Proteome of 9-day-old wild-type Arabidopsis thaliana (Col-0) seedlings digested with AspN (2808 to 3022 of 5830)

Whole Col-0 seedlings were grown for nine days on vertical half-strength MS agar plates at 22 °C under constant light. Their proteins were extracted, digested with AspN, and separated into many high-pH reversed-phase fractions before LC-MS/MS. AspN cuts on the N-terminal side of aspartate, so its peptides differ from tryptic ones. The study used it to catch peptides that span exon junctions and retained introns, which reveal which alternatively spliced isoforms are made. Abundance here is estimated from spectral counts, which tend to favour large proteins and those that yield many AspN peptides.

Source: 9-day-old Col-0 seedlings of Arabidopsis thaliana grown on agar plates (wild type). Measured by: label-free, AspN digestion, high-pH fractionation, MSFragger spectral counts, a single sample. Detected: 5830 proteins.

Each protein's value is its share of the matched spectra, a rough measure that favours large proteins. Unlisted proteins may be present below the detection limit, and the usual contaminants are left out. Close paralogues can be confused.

gene name,protein name,share (ppm)
FKBP42,Peptidyl-prolyl cis-trans isomerase FKBP42,70
GGT1,Glutathione hydrolase 1,70
CIP4,COP1-interacting protein 4,70
SCPL48,Serine carboxypeptidase-like 48,70
EMB2750,"Pentatricopeptide repeat-containing protein At3g06430, chloroplastic",70
At2g25670,(thale cress) hypothetical protein,70
At5g11600,Uncharacterized protein At5g11600,70
FHY1,"Flavin mononucleotide hydrolase 1, chloroplatic",70
PDIL2-3,Protein disulfide-isomerase 2-3,70
At2g44870,Expressed protein,70
At1g35220,FAM91 carboxy-terminus protein,70
UBC14,Ubiquitin-conjugating enzyme E2 14,70
At3g58610,"Ketol-acid reductoisomerase, chloroplastic",70
MED19A,Mediator of RNA polymerase II transcription subunit 19a,70
At1g64500,F1N19.7,70
RPP2B,Large ribosomal subunit protein P2y,70
At5g62930,GDSL esterase/lipase At5g62930,70
AGT2,"Alanine--glyoxylate aminotransferase 2 homolog 1, mitochondrial",70
At5g27820,(thale cress) hypothetical protein,70
CML12,Calmodulin-like protein 12,70
FKGP,Bifunctional fucokinase/GDP-fucose pyrophosphorylase,70
At4g02400,U3 ribonucleoprotein (Utp) family protein,70
TPK1,Two-pore potassium channel 1,70
RPP0A,Large ribosomal subunit protein uL10z,70
XTH31,Xyloglucan endotransglucosylase/hydrolase protein 31,70
VCL1,Protein VACUOLELESS1,70
At3g21400,"Dynein beta chain, ciliary protein",70
THY-1,Bifunctional dihydrofolate reductase-thymidylate synthase 1,70
JAL32,Jacalin-related lectin 32,70
CYSD2,Bifunctional L-3-cyanoalanine synthase/cysteine synthase D2,70
At5g12850,Zinc finger CCCH domain-containing protein 56,70
P67,"Pentatricopeptide repeat-containing protein At4g16390, chloroplastic",70
At2g02160,Zinc finger CCCH domain-containing protein 17,70
At5g37475,Eukaryotic translation initiation factor 3 subunit J,70
PAP6,"Plastid-lipid-associated protein 6, chloroplastic",70
CLPX1,"CLP protease regulatory subunit CLPX1, mitochondrial",70
At2g22230,3-hydroxyacyl-[acyl-carrier-protein] dehydratase,70
HUB1,E3 ubiquitin-protein ligase BRE1-like 1,70
At4g23730,glucose-6-phosphate 1-epimerase,70
At4g33945,Armadillo repeat-containing protein 6,70
VPS53,Vacuolar protein sorting-associated protein 53 A,70
At1g22280,Probable protein phosphatase 2C 9,70
At5g58100,Transmembrane protein,70
HEN2,DExH-box ATP-dependent RNA helicase DExH10,70
MTA,N(6)-adenosine-methyltransferase MT-A70-like,70
AtDAO,DIOXYGENASE FOR AUXIN OXIDATION 1,70
At4g23860,PHD finger protein-like protein,70
At3g24170,"Glutathione reductase, cytosolic",70
TTG1,Protein TRANSPARENT TESTA GLABRA 1,70
At5g23510,Uncharacterized protein,70
AP2,Floral homeotic protein APETALA 2,70
UBC1,Ubiquitin-conjugating enzyme E2 1,70
SSL10,Protein STRICTOSIDINE SYNTHASE-LIKE 10,70
UGT85A2,UDP-glycosyltransferase 85A2,70
At1g55450,S-adenosyl-L-methionine-dependent methyltransferases superfamily protein,70
DELTA-ADR,AP-3 complex subunit delta,70
PEX19-2,Peroxisome biogenesis protein 19-2,70
At4g10280,(thale cress) hypothetical protein,70
MCD1,Protein MULTIPLE CHLOROPLAST DIVISION SITE 1,70
RPL13D,Large ribosomal subunit protein eL13x,70
FUC95A,Alpha-L-fucosidase 2,70
At5g47540,Putative MO25-like protein At5g47540,70
At3g13800,At3g13800,70
BGLU15,Beta-glucosidase 15,70
CDC48D,Cell division control protein 48 homolog D,70
FKBP17-2,"Peptidyl-prolyl cis-trans isomerase FKBP17-2, chloroplastic",70
KIN7L,"Kinesin-like protein KIN-7L, chloroplastic",70
RDP,"REDUCED POLLEN NUMBER 1, REDUCED POLLEN NUMBER",70
SEC23E,Protein transport protein SEC23 E,70
DJC73,DNA J protein C73,70
REF6,Lysine-specific demethylase REF6,70
ERF1-2,Eukaryotic peptide chain release factor subunit 1-2,70
POSF21,Probable transcription factor PosF21,70
At1g73885,AT-rich interactive domain protein,70
At5g14460,tRNA pseudouridine(55) synthase,70
At5g64160,(thale cress) hypothetical protein,70
TRIPP,TRAPP-interacting plant protein,70
FTSH12,"ATP-dependent zinc metalloprotease FTSH 12, chloroplastic",70
TAF15,Transcription initiation factor TFIID subunit 15,70
NSH3,Nucleoside hydrolase 3,70
At3g59020,Importin beta-like SAD2 homolog,70
UEV1A,Ubiquitin-conjugating enzyme E2 variant 1A,70
DPB3-1,DNA polymerase II subunit B3-1,70
RING1A,Putative E3 ubiquitin-protein ligase RING1a,70
COG1,Conserved oligomeric Golgi complex subunit 1,70
PKL,CHD3-type chromatin-remodeling factor PICKLE,70
PPH1,Protein phosphatase 2C 57,70
At1g80180,MAPK kinase substrate protein At1g80180,70
ETFA,"Electron transfer flavoprotein subunit alpha, mitochondrial",70
BSL3,Serine/threonine-protein phosphatase BSL3,70
At3g22980,Elongation factor-like 1,70
At1g70620,Cyclin-like protein,70
At1g48090,Calcium-dependent lipid-binding family protein,70
TRAPPC12,,70
BXL6,Probable beta-D-xylosidase 6,70
BPP5,BASIC PROLINE-RICH PROTEIN5,70
At4g31570,Nucleoporin,70
At1g21400,"2-oxoisovalerate dehydrogenase subunit alpha 1, mitochondrial",70
At1g52540,non-specific serine/threonine protein kinase,70
PLDGAMMA1,Phospholipase D gamma 1,70
CCR1,Cinnamoyl-CoA reductase 1,70
At2g24990,Serine/threonine-protein kinase RIO1,70
NAC017,NAC domain-containing protein 17,70
ASP4,"Aspartate aminotransferase, cytoplasmic isozyme 2",70
GBF1,G-box-binding factor 1,70
ASY2,Meiosis-specific protein ASY2,70
UGT71B1,UDP-glycosyltransferase 71B1,70
Y3IP1,"Ycf3-interacting protein 1, chloroplastic",70
PCO3,Plant cysteine oxidase 3,70
CXE4,"Probable carboxylesterase 4, mitochondrial",70
POB1,BTB/POZ domain-containing protein POB1,70
EIF3B,"eukaryotic translation initiation factor 3B-2, EUKARYOTIC TRANSLATION INITIATION FACTOR 3B",70
ASMT,Acetylserotonin O-methyltransferase,70
At2g47250,Probable pre-mRNA-splicing factor ATP-dependent RNA helicase DEAH3,70
At2g13440,Glucose-inhibited division family A protein,70
At1g03680,"Thioredoxin M1, chloroplastic",70
ATG18H,Autophagy-related protein 18h,65
RDM3,Protein RNA-directed DNA methylation 3,65
FPS2,Farnesyl pyrophosphate synthase 2,65
CP31B,"RNA-binding protein CP31B, chloroplastic",65
RABG3B,Ras-related protein RABG3b,65
At1g74460,GDSL esterase/lipase At1g74460,65
PHR1,Protein PHOSPHATE STARVATION RESPONSE 1,65
PEPR1,Leucine-rich repeat receptor-like protein kinase PEPR1,65
MORF8,"Multiple organellar RNA editing factor 8, chloroplastic/mitochondrial",65
At3g52170,DNA binding protein,65
HEN4,KH domain-containing protein HEN4,65
NUDT7,Nudix hydrolase 7,65
At3g28460,Methyltransferase,65
At1g54860,(thale cress) hypothetical protein,65
AL2,PHD finger protein ALFIN-LIKE 2,65
At3g23620,Ribosome production factor 2 homolog,65
TZP,TANDEM ZINC KNUCKLE PROTEIN,65
At2g04235,Knl1 C-terminal RWD domain-containing protein,65
At5g32450,RRM domain-containing protein,65
PDR2,Probable manganese-transporting ATPase PDR2,65
At5g58950,At5g58950,65
IQM3,IQ domain-containing protein IQM3,65
RABA1C,Ras-related protein RABA1c,65
At2g18630,UPF0496 protein At2g18630,65
At5g12120,(thale cress) hypothetical protein,65
At5g35200,Putative clathrin assembly protein At5g35200,65
pde194,pigment defective 194,65
At5g02590,Tetratricopeptide repeat (TPR)-like superfamily protein,65
At2g35830,AT2G35830 protein,65
PWO1,"PWWP-DOMAIN INTERACTOR OF POLYCOMBS1, PRO-TRP-PRO-TRP protein 1",65
STY17,Serine/threonine-protein kinase STY17,65
SBT4.1,Subtilisin-like protease SBT4.1,65
FMOGS-OX3,Flavin-containing monooxygenase FMO GS-OX3,65
SSL4,Protein STRICTOSIDINE SYNTHASE-LIKE 4,65
VIII-A,Myosin-3,65
ECT10,evolutionarily conserved C-terminal region 10,65
SCD2,Coiled-coil domain-containing protein SCD2,65
ACCT1,Acetyl-CoA acetyltransferase 1,65
IDH6,"Isocitrate dehydrogenase [NAD] catalytic subunit 6, mitochondrial",65
MRSA2,Peptide methionine sulfoxide reductase A2,65
ISE4,"Reptin, RVB2, RuvBL2, Tip49b",65
RH40,DEAD-box ATP-dependent RNA helicase 40,65
SLP1,Shewanella-like protein phosphatase 1,65
At3g23540,Serine aminopeptidase S33 domain-containing protein,65
At1g80930,At1g80930/F23A5_23,65
OASB,"Cysteine synthase, chloroplastic/chromoplastic",65
NUP54,Nuclear pore complex protein NUP54,65
POLA,DNA polymerase alpha catalytic subunit,65
SEC23B,Protein transport protein SEC23 B,65
At1g18700,DNAJ heat shock N-terminal domain-containing protein,65
At1g33290,P-loop containing nucleoside triphosphate hydrolases superfamily protein,65
IPUT1,Inositol phosphorylceramide glucuronosyltransferase 1,65
SQD1,"UDP-sulfoquinovose synthase, chloroplastic",65
OTU5,OVARIAN TUMOR DOMAIN-containing deubiquitinating enzyme 5,65
CML11,Calmodulin-like protein 11,65
PUX13,Plant UBX domain-containing protein 13,65
At4g17260,L-lactate dehydrogenase,65
At1g78010,TrmE-type G domain-containing protein,65
UIEF1,UAP56-interacting export factor 1,65
At2g04740,BTB/POZ domain-containing protein At2g04740,65
BHLH140,Transcription factor bHLH140,65
At3g04950,SEC-C motif protein,65
SARD4,Protein SAR DEFICIENT 4,65
ZDP,Polynucleotide 3'-phosphatase ZDP,65
At5g50410,Uncharacterized protein,65
LARP6A,La-related protein 6A,65
At5g20220,Zinc knuckle (CCHC-type) family protein,65
At1g22660,Polynucleotide adenylyltransferase family protein,65
TPS7,"Probable alpha,alpha-trehalose-phosphate synthase [UDP-forming] 7",65
GSTU27,Glutathione S-transferase U27,65
APY5,Probable apyrase 5,65
PMRT15,Protein arginine N-methyltransferase 1.5,65
DAPB1,"4-hydroxy-tetrahydrodipicolinate reductase 1, chloroplastic",65
At1g07470,Uncharacterized protein,65
PGF9,Polygalacturonase Clade F 9,65
HSL1,Receptor-like protein kinase HSL1,65
RPL26A,Large ribosomal subunit protein uL24z,65
CER16,Protein ECERIFERUM 16,65
DEK1,DEK domain-containing chromatin-associated protein 1,65
LUC7B,LETHAL UNLESS CBC 7 B,65
PME51,Probable pectinesterase/pectinesterase inhibitor 51,65
BPP6,BASIC PROLINE-RICH PROTEIN6,65
NIK3,Protein NSP-INTERACTING KINASE 3,65
FPA,Flowering time control protein FPA,65
KDSB,"3-deoxy-manno-octulosonate cytidylyltransferase, mitochondrial",65
At5g60170,RNA binding (RRM/RBD/RNP motifs) family protein,65
At1g22200,Endoplasmic reticulum vesicle transporter protein,65
UGT71C5,UDP-glycosyltransferase 71C5,65
LSG1-2,GTPase LSG1-2,65
PUX11,Plant UBX domain-containing protein 11,65
RABH1B,Ras-related protein RABH1b,65
RBGD3,RNA-binding glycine-rich protein D3,65
VOZ2,Transcription factor VOZ2,65
CAMTA4,Calmodulin-binding transcription activator 4,65
WRKY20,Probable WRKY transcription factor 20,65
LDL3,Lysine-specific histone demethylase 1 homolog 3,65
At3g28220,AT3g28220/T19D11_3,65
UGT71C4,Flavonol 3-O-glucosyltransferase UGT71C4,65
RPS2A,Small ribosomal subunit protein uS5z,65